Title: Mus musculus WW domain-containing oxidoreductase (Wwox)

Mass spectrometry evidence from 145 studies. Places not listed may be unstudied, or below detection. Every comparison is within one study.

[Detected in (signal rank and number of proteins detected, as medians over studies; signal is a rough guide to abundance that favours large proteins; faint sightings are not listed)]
- intestinal crypts: rank 1500 of 4100 (1 study)
- midbrain: rank 1900 of 5100 (1 study)
- hypothalamus: rank 2400 of 6300 (5 studies, 1900 to 3700)
- lens fiber cells: rank 1500 of 2400 (1 study)
- pancreatic cancer cells: rank 2700 of 7100 (1 study)
- skeletal muscle: rank 2700 of 6100 (2 studies, 2500 to 2900)
- retina: rank 2700 of 6100 (5 studies, 2500 to 3600)
- brown adipose tissue: rank 2600 of 5400 (4 studies, 1700 to 3700)
- thalamus: rank 3500 of 8800 (1 study)
- bone marrow inflammatory monocytes: rank 3100 of 6700 (1 study)
- subcutaneous white adipose tissue: rank 3100 of 6900 (2 studies, 2500 to 3700)
- GT1-7 cells: rank 2300 of 3700 (1 study)
- MIN6 cells: rank 2800 of 5600 (2 studies, 1800 to 3900)
- Y1 cells: rank 2200 of 3400 (1 study)
- subcutaneous adipose tissue: rank 3600 of 8700 (1 study)
- colon epithelial cells: rank 3200 of 6800 (3 studies, 3100 to 4800)
- cerebellum: rank 3200 of 6600 (5 studies, 2300 to 4000)
- glomerulus: rank 3500 of 7400 (2 studies, 2900 to 4000)
- oocytes: rank 2500 of 3700 (1 study)
- astrocytes: rank 3400 of 6800 (2 studies, 2500 to 4300)
- reprogrammed hepatocytes: rank 2600 of 3800 (1 study)
- striatum: rank 3400 of 6500 (5 studies, 2200 to 5300)
- epididymal white adipose tissue: rank 3500 of 6700 (2 studies, 3100 to 4000)
- visceral adipose tissue: rank 4000 of 8700 (1 study)
- neural retina: rank 3400 of 6200 (2 studies, 2500 to 4300)
- brain: rank 3600 of 6700 (19 studies, middle half 3000 to 3800)
- liver-recruited macrophages: rank 3000 of 4600 (1 study)
- cortical astrocytes: rank 3600 of 6500 (1 study)
- cerebral cortex: rank 3700 of 6900 (4 studies, 3200 to 4200)
- mini-oocytes: rank 3500 of 6000 (1 study)
- Th17 cells: rank 3500 of 6000 (1 study)
- cortical neurons: rank 3900 of 6900 (1 study)
- MII oocytes: rank 3500 of 5200 (2 studies)
- forebrain: rank 4200 of 7600 (1 study)
- pancreas: rank 4200 of 7400 (2 studies, 4100 to 4300)
- B16-F10 cells: rank 4200 of 7400 (1 study)
- heart left ventricle: rank 3500 of 5100 (1 study)
- adipose tissue: rank 4000 of 6500 (1 study)
- hippocampus: rank 4100 of 6800 (9 studies, middle half 4000 to 4300)
- dorsal root ganglion: rank 4700 of 8800 (2 studies, 4600 to 4800)
- nucleus accumbens: rank 3700 of 5400 (1 study)
- liver: rank 4300 of 7200 (7 studies, 3300 to 5800)
- cortex: rank 4200 of 6700 (1 study)
- cultured microglia: rank 4300 of 7000 (1 study)
- lung: rank 4300 of 7100 (2 studies, 3700 to 5000)
- sciatic nerve: rank 4300 of 7100 (2 studies, 4200 to 4400)
- kidney: rank 4400 of 7100 (6 studies, 2800 to 5700)
- prefrontal cortex: rank 4100 of 6300 (2 studies, 4100 to 4200)
- primary neurons: rank 5000 of 9200 (1 study)
- kidney tubules: rank 4100 of 6100 (2 studies, 3600 to 4600)
- IMG microglial cells: rank 4600 of 7300 (1 study)
- gonadal white adipocytes: rank 4800 of 7600 (1 study)
- Th2 cells: rank 4600 of 7100 (1 study)
- embryonic fibroblasts: rank 4800 of 7600 (6 studies, 2200 to 5900)
- fibroblasts: rank 4900 of 7900 (1 study)
- testis: rank 5100 of 8600 (3 studies, 3500 to 5700)
- kidney glomerulus: rank 5300 of 8800 (1 study)
- round spermatids: rank 4800 of 7000 (1 study)
- embryonic stem cells: rank 4900 of 7200 (3 studies, 3800 to 5600)
- hippocampal neurons: rank 5300 of 8000 (1 study)
- colon: rank 5600 of 8800 (3 studies, 3200 to 5900)
- hepatoma cells: rank 5600 of 8600 (1 study)
- thoracic aorta: rank 5400 of 7900 (1 study)
- glomeruli: rank 6000 of 9700 (1 study)
- ovary: rank 5400 of 7900 (1 study)
- CD8+ T cells: rank 5400 of 7700 (1 study)

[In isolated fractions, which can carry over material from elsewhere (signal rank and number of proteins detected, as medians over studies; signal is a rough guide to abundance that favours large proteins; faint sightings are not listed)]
- bone marrow, membranes: rank 2600 of 8900 (1 study)

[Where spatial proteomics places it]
- endoplasmic reticulum and golgi apparatus: E14TG2a cells
- endoplasmic reticulum (UniProt gives cytoplasm and nucleus): cortical neurons

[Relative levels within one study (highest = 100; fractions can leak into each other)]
- brain 100, kidney 54, liver 38
- dorsal spinal cord 100, dorsal root ganglion 43, sciatic nerve 26

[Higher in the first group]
- membrane fraction of bone marrow cells from INR leukemic mice co-cultured with bone marrow endothelial cells | Compound 27 Elovl1 inhibitor (7 days) vs vehicle | 1.6x (n=3)
- primary CD4+ T cells from mice transduced with a Foxk1 vector vs primary CD4+ T cells from mice transduced with an empty vector | FOXK1 overexpression vs empty vector, both activated with CD3/CD28 for 48 h | 1.6x (n=4)
- mouse CD8 T cells activated and expanded in culture for 8 days | SGC-0946 vs DMSO | 2.9x (n=4)
- hearts of mice | Rbm20-R636Q homozygous (DCM) vs wild type, both given PBS | 2x (n=4)
- NP-40 soluble fraction of left ventricles of 14-17 week old mice | Rbm20 P635L knock-in vs wild type | 1.7x (n=6)
- NP-40 soluble fraction of left ventricles of 14-17 week old mice | Rbm20 R636Q knock-in vs wild type | 1.7x (n=6)
- liver of mice | Coasy ASO vs control ASO, both on CDAHFD | 1.6x (n=6)
- cytoplasmic fraction of livers from 3-month-old C57BL/6 mice | hepatocyte-specific Atg7 knockout vs control | 2.2x
- cytoplasmic fraction of livers from 3-month-old C57BL/6 mice | hepatocyte Atg7 knockout with p62 S351A vs control | 5.9x

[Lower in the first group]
- mouse embryonic stem cells (E14TG2a) differentiated towards epiblast-like cells | 72 h of epiblast-like cell induction vs untreated | 2.8x (n=4)
- liver of mice fed a choline-deficient, L-amino acid-defined, high-fat diet | CGI-58 ASO vs control ASO, both on CDAHFD | 2.2x (n=6)
- liver of adult male CD2F1 mice | C26 tumour-bearing cachexia vs PBS control, both vehicle-treated | 1.6x (n=4)

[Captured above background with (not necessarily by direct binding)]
- streptavidin pull-downs of V5-FZD4-BioID from mouse bEnd.3 brain endothelial cells vs streptavidin pull-downs of GFP-BioID from mouse bEnd.3 brain endothelial cells | FZD4-BioID pull-down vs GFP-BioID pull-down | 3x (n=2)
- streptavidin pull-downs of nuclear fractions from mouse squamous cell carcinoma cells expressing FAK | Hic-5-BirA* pull-down vs BirA* empty vector pull-down | quantified only in Hic-5-BirA* (n=3)

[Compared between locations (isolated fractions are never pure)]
- Mus musculus | cerebellum vs frontal cortex | 1.8x higher (n=8)
- Mus musculus | dorsal spinal cord vs dorsal root ganglia | 2.3x higher (n=6)
- Mus musculus | kidney vs brain | 1.9x lower (n=2)
- Mus musculus | kidney vs brain | 1.3x lower (n=2)
- Mus musculus nuclear extract | kidney vs liver, ZT10 | 2.8x higher (n=3)
- Mus musculus | liver vs brain | 2.6x lower (n=2)
- Mus musculus | liver vs brain | 1.4x lower (n=2)
- mouse neural stem cells | nucleus vs whole cell input | 2.2x lower (n=4)
- mouse neural stem cells | nucleus vs cytosol | 2.2x lower (n=4)